## t-SNARE coiled-coil homology domain-containing protein (STX5) in Gallus gallus [A0A3Q2UFW3]

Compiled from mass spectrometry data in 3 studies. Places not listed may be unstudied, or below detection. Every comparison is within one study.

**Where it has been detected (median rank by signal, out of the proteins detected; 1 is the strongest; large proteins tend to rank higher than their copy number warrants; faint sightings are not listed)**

- midbrain | #2700 of 5800 (1 study)
- chondrogenic micromass culture | #2800 of 5900 (1 study)
- bursa of Fabricius (Gallus gallus with Reticuloendotheliosis virus) | #3500 of 5600 (1 study)

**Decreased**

- day 6 vs day 1 of chondrogenic culture — chondrogenic micromass cultures from chicken embryonic limb bud chondroprogenitor cells — 2.4× (n=3)